**ATP synthase subunit gamma (ATP5F1C), Oryctolagus cuniculus**

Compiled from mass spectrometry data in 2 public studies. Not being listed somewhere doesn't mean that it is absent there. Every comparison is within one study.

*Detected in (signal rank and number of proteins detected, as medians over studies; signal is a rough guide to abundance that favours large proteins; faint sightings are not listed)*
- heart left ventricle; #120 of 4300 (1 study)
- liver (Oryctolagus cuniculus with Rabbit haemorrhagic disease virus); #410 of 1200 (1 study)
- liver; #550 of 1100 (1 study)